BTB/POZ domain-containing protein KCTD9 (KCTD9), Homo sapiens

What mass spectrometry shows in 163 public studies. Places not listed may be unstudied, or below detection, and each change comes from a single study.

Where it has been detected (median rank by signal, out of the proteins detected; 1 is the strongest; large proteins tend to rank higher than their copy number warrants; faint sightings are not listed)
- UM-UC-3 cells [#1600 of 5200 (1 study)]
- left ventricle myocardium [#1200 of 2700 (1 study)]
- decidua [#1000 of 1900 (1 study)]
- thyroid [#1200 of 1900 (1 study)]
- A-498 cells [#2500 of 7400 (1 study)]
- SCaBER cells [#2200 of 5400 (1 study)]
- heart left ventricle [#2500 of 6800 (2 studies, 620 to 4500)]
- cultured adipocytes [#2600 of 6000 (1 study)]
- KM12SM cells [#2800 of 6700 (1 study)]
- AsPC-1 cells [#2200 of 4000 (1 study)]
- hTERT RPE-1 cells [#3100 of 7800 (2 studies, 1600 to 4500)]
- 2-cell embryo [#2800 of 6100 (1 study)]
- LM2 cells [#3100 of 7400 (1 study)]
- SH-SY5Y cells [#3400 of 8400 (3 studies, 1500 to 6400)]
- KM12C cells [#3000 of 6800 (1 study)]
- 1321N1 cells [#3900 of 11000 (1 study)]
- blastocyst [#3000 of 5800 (1 study)]
- HEK293 Flp-In cells [#3800 of 8400 (1 study)]
- placenta barrier model [#3500 of 7000 (1 study)]
- fibroblasts (Homo sapiens with Murine respirovirus) [#3600 of 7300 (1 study)]
- NCI-H2030 cells [#3700 of 7900 (1 study)]
- HFFF-TERT fibroblasts (Homo sapiens with human cytomegalovirus) [#3200 of 5800 (1 study)]
- fibroblasts [#3600 of 7300 (3 studies, 3500 to 5000)]
- glioma stem cells [#3600 of 7000 (1 study)]
- DU145 cells [#3300 of 6200 (2 studies, 3300 to 3400)]
- NCI-H1975 cells [#3800 of 7900 (1 study)]
- foreskin fibroblasts [#3600 of 7200 (1 study)]
- mammary epithelial and breast cancer cell lines [#2800 of 4300 (1 study)]
- SW620 cells [#3600 of 6800 (1 study)]
- renal proximal tubular epithelial cells [#3500 of 6400 (1 study)]
- colon cancer cells [#3400 of 6100 (1 study)]
- renal proximal tubular epithelial cells (Homo sapiens with BK polyomavirus) [#3500 of 6400 (1 study)]
- induced pluripotent stem cells [#4000 of 7800 (3 studies, 3800 to 5500)]
- RKO cells [#3700 of 7000 (1 study)]
- SK-MEL-2 cells [#4000 of 8000 (1 study)]
- THP-1 macrophages [#3800 of 7100 (1 study)]
- BT-549 cells [#3900 of 7500 (1 study)]
- MD55A3 cells [#4000 of 7700 (1 study)]
- BLM cells [#4100 of 7700 (1 study)]
- LPS141 cells [#4200 of 8200 (1 study)]
- A375 cells [#4100 of 8000 (3 studies, 3800 to 4700)]
- SW480 cells [#4300 of 8500 (3 studies, 3400 to 5400)]
- A549-ACE2 cells (Homo sapiens with Severe acute respiratory syndrome coronavirus 2) [#3700 of 6300 (1 study)]
- K029A cells [#3800 of 6600 (1 study)]
- A549-ACE2 cells [#3700 of 6300 (1 study)]
- MelJuSo cells [#3800 of 6700 (1 study)]
- TIG-3 cells [#3900 of 6700 (1 study)]
- JJN-3 cells [#4400 of 8400 (1 study)]
- A431 cells [#4200 of 7900 (1 study)]
- LX-2 cells [#4100 of 7300 (2 studies, 3100 to 5100)]
- A549 cells [#4300 of 7900 (9 studies, middle half 3600 to 4700)]
- Huh7 cells [#4800 of 9800 (3 studies, 4100 to 5400)]
- Jurkat cells [#4200 of 7500 (7 studies, 2400 to 6400)]
- Flp-In 293 cells [#4200 of 7700 (1 study)]
- Flp-In T-REx 293 cells [#4400 of 8300 (1 study)]
- articular chondrocytes [#4100 of 7200 (1 study)]
- embryoid bodies [#4200 of 7200 (1 study)]
- MIA PaCa-2 cells [#4100 of 7000 (3 studies, 4100 to 4400)]
- organotypic epidermis [#4000 of 6700 (1 study)]
- THP-1 macrophages (Homo sapiens with Vaccinia virus) [#4200 of 7200 (1 study)]
- fibroblasts (Homo sapiens with human cytomegalovirus) [#4000 of 6600 (1 study)]
- umbilical vein endothelial cells [#4000 of 6500 (1 study)]
- T-ALL cells [#4400 of 7500 (1 study)]
- lymphoma cell lines [#4900 of 9100 (1 study)]
- germinal vesicle oocytes [#4000 of 6000 (1 study)]
- HaCaT cells (Homo sapiens with Human alphaherpesvirus 1) [#4200 of 6600 (1 study)]
- HMC3 cells [#4700 of 8200 (1 study)]
- SK-MEL-147 cells [#4600 of 8000 (1 study)]
- K562 cells [#4500 of 7400 (8 studies, middle half 4000 to 4900)]
- OECM-1 cells [#4300 of 6700 (1 study)]
- fibroblasts (Homo sapiens with Human betaherpesvirus 5) [#4400 of 6900 (1 study)]
- HEK293 cells [#5000 of 8900 (7 studies, 3300 to 6300)]
- OPM-2 cells [#4800 of 8100 (1 study)]
- ARPE-19 cells [#4900 of 8300 (1 study)]
- SUM159PT cells [#4300 of 6400 (1 study)]
- MDA-MB-231 cells [#4600 of 7100 (8 studies, middle half 4200 to 5400)]
- U2OS cells [#4900 of 8300 (4 studies, 4700 to 5900)]
- NCI-H929 cells [#5000 of 8500 (1 study)]
- cancer-associated fibroblasts [#4500 of 6700 (2 studies, 4300 to 4700)]
- PANC-1 cells [#5100 of 8500 (2 studies, 5000 to 5100)]
- HCT116 cells [#5200 of 9000 (3 studies, 4700 to 5300)]
- skin organoid epidermis [#4700 of 7100 (1 study)]
- MDA-MB-468 cells [#5800 of 11000 (1 study)]
- SW1990 cells [#4700 of 7000 (1 study)]
- SK-MEL-28 cells [#5800 of 11000 (1 study)]
- HT-1080 cells [#5200 of 8500 (2 studies, 4700 to 5600)]
- LP-1 cells [#5100 of 8100 (1 study)]
- mesangial cells [#4700 of 6800 (1 study)]
- OV81.2 cells [#4800 of 7200 (1 study)]
- HT-29 cells [#5200 of 8300 (4 studies, 3500 to 6700)]
- GAMG cells [#4900 of 7400 (1 study)]
- IMR-90 cells [#5000 of 7500 (1 study)]
- HEK293T cells [#5100 of 7700 (8 studies, middle half 4300 to 6000)]
- MCF7 cells [#5200 of 8000 (3 studies, 4900 to 6200)]
- MCF10A cells [#5300 of 8400 (2 studies, 4600 to 6100)]
- LS180 cells [#6100 of 11000 (1 study)]
- MEL202 R625G-DEG cells [#5200 of 7900 (1 study)]
- KBM-7 cells [#5100 of 7500 (1 study)]
- mesenchymal stem cells [#5100 of 7500 (1 study)]
- RC-K8 cells [#5200 of 7800 (1 study)]
- SK-N-BE(2) cells [#5200 of 7600 (1 study)]
- HaCaT cells [#5400 of 8100 (2 studies, 4200 to 6600)]
- PC-3 cells [#5700 of 9000 (1 study)]
- NALM-6 cells [#5500 of 8100 (1 study)]
- DLD-1 cells [#5700 of 8900 (3 studies, 2000 to 6000)]
- LS1034 cells [#5500 of 7900 (1 study)]
- endothelial colony forming cells [#5800 of 8300 (1 study)]
- prostate cancer cells [#6300 of 9600 (1 study)]
- kidney tubular epithelial cells [#6100 of 9200 (1 study)]
- embryonic stem cells [#6200 of 9300 (2 studies, 5800 to 6600)]
- PSN1 cells [#6100 of 8900 (1 study)]
- head and neck squamous cell carcinoma tumor [#6300 of 9200 (1 study)]

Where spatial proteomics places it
- cytosol [U2OS cells, HEK293 cells, SGBS adipocytes, A549 cells]

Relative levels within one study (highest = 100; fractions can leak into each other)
- BT-549 cells 100, LCC2 cells 67, HCC1187 cells 66, HCC1569 cells 60, down to HCC70 cells 49
- BT-549 cells 100, HCC1937 cells 87, MDA-MB-231 cells 69, MDA-MB-468 cells 65, down to SUM185PE cells 42
- HLF cells 100, PH5CH hepatocytes 97, Huh7 cells 83, HLE cells 53, down to SNU-182 cells 14
- HLF cells 100, PH5CH cells 97, Huh7 cells 83, HLE cells 53, down to SNU-182 cells 14

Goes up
- covalent PIN1 inhibitor CL41 vs DMSO [cultured human cells]: 1.3-fold (n=2)
- covalent PIN1 inhibitor CL71 vs DMSO [cultured human cells]: 1.4-fold (n=2)
- MLN4924 (2 µM, 24 h) vs DMSO [human HEK293T cells]: 3.3-fold (n=3)
- day 1 vs day 0 of doxycycline-induced NGN3 differentiation [human NGN3-inducible iPSC-derived neurons (NGN3m line) differentiated in culture]: quantified only in Day 1 (n=3)
- 3 nM carfilzomib (16 h) vs DMSO [human OPM2 multiple myeloma cells]: 1.6-fold (n=3)
- MPP8 knockout vs non-targeting control [human SK-N-BE2 neuroblastoma cells expressing Cas9]: quantified only in MPP8 knockout (n=3)
- prostratin vs untreated [human U1 promonocytic cells latently infected with HIV-1]: 1.6-fold (n=3)
- reconditioning with whole blood vs decellularized [tissue-engineered human veins]: 1.5-fold (n=15)

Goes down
- CB039 (24 h) vs DMSO [human HCT-116 colon cancer cells]: 1.9-fold (n=4)
- doxycycline-induced SPG7 E409Q vs uninduced (DMSO) [human HEK cells with inducible His-tagged SPG7]: 1.6-fold (n=5)
- narciclasine (24 h) vs DMSO [human HMC3 microglial cells]: 2.5-fold (n=3)
- Torin2 (24 h) vs DMSO [human HMC3 microglial cells]: 2.2-fold (n=3)
- PSTK knockout vs wild type, both treated with BSO [human HT-1080 cells]: 1.6-fold (n=5)
- day 4 vs day 0 of neuronal differentiation [H9 human embryonic stem cells differentiating into induced neurons by NGN2 induction]: 1.6-fold (n=2)
- day 6 vs day 0 of neuronal differentiation [H9 human embryonic stem cells differentiating into induced neurons by NGN2 induction]: 1.6-fold (n=2)
- day 8 vs day 0 of neuronal differentiation [H9 human embryonic stem cells differentiating into induced neurons by NGN2 induction]: 1.5-fold (n=2)
- day 10 vs day 0 of neuronal differentiation [H9 human embryonic stem cells differentiating into induced neurons by NGN2 induction]: 1.5-fold (n=2)
- day 12 vs day 0 of neuronal differentiation [H9 human embryonic stem cells differentiating into induced neurons by NGN2 induction]: 1.6-fold (n=2)
- iPSC 201B7 vs parental dermal fibroblasts [human induced pluripotent stem cells 201B7 vs human dermal fibroblasts HDF1388 in culture]: 2.6-fold (n=3)
- day 7 of neuronal differentiation vs undifferentiated iPSCs [human KOLF2.1J iPSCs differentiated into neurons in culture]: 2.3-fold (n=5)
- day 10 of neuronal differentiation vs undifferentiated iPSCs [human KOLF2.1J iPSCs differentiated into neurons in culture]: 3.4-fold (n=5)
- day 14 of neuronal differentiation vs undifferentiated iPSCs [human KOLF2.1J iPSCs differentiated into neurons in culture]: 2.9-fold (n=5)
- day 21 of neuronal differentiation vs undifferentiated iPSCs [human KOLF2.1J iPSCs differentiated into neurons in culture]: 5.7-fold (n=5)
- day 28 of neuronal differentiation vs undifferentiated iPSCs [human KOLF2.1J iPSCs differentiated into neurons in culture]: 5.5-fold (n=5)
- day 7 of differentiation vs day 0 iPSCs [human Ff-I01 iPSCs differentiated into hepatocyte-like cells in 2D culture]: 1.8-fold (n=3)
- day 9 of differentiation vs day 0 iPSCs [human Ff-I01 iPSCs differentiated into hepatocyte-like cells in 2D culture]: 1.8-fold (n=3)
- day 11 of differentiation vs day 0 iPSCs [human Ff-I01 iPSCs differentiated into hepatocyte-like cells in 2D culture]: 2-fold (n=3)
- day 13 of differentiation vs day 0 iPSCs [human Ff-I01 iPSCs differentiated into hepatocyte-like cells in 2D culture]: 2.1-fold (n=3)
- day 17 of differentiation vs day 0 iPSCs [human Ff-I01 iPSCs differentiated into hepatocyte-like cells in 2D culture]: 2.9-fold (n=2)
- differentiation day 2 (48 h) vs proliferating myoblasts (day -1) [immortalized human KM155C25 skeletal muscle satellite cells]: 1.4-fold (n=3)
- differentiation day 3 (72 h) vs proliferating myoblasts (day -1) [immortalized human KM155C25 skeletal muscle satellite cells]: 1.5-fold (n=3)
- differentiation day 4 (96 h) vs proliferating myoblasts (day -1) [immortalized human KM155C25 skeletal muscle satellite cells]: 1.5-fold (n=3)
- 5 uM brequinar (7 days) vs DMSO [human PaTu-8902 pancreatic cancer cells]: 1.6-fold (n=3)
- MVA infection (12 h) vs mock-infected (12 h) [PMA-differentiated human THP-1 macrophages]: 1.3-fold (n=2)
- MVA infection with cytosine arabinoside (12 h) vs mock-infected (12 h) [PMA-differentiated human THP-1 macrophages]: 1.4-fold (n=2)
- temozolomide for 3 days vs untreated [human U251 glioblastoma cells under continuous temozolomide treatment]: 1.7-fold (n=5)
- temozolomide for 6 days vs untreated [human U251 glioblastoma cells under continuous temozolomide treatment]: 1.8-fold (n=5)
- temozolomide for 10 days vs untreated [human U251 glioblastoma cells under continuous temozolomide treatment]: 1.7-fold (n=5)

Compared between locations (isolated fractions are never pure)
- HepG2 cells vs PH5CH hepatocytes [Homo sapiens]: 5-fold lower (n=3)
- HT-29 cells vs iPSCs [Homo sapiens]: 1.3-fold higher (n=3)
- MoVes vs small EVs [extracellular vesicles from human MDA-MB-231 breast cancer cells]: 1.9-fold higher (n=3)

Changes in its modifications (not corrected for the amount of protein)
- S11 phosphorylation (Q7L273): 100 nM trametinib (2 h) vs DMSO [human WM239a melanoma cells stably transfected with empty vector]: 13-fold higher (n=4)
- T5 phosphorylation (Q7L273): USP7 inhibitor (4 h) vs untreated [human retinal pigment epithelial cells]: 1.6-fold lower (n=2)
- T5 phosphorylation (Q7L273): okadaic acid vs untreated [human retinal pigment epithelial cells]: 1.3-fold lower (n=3)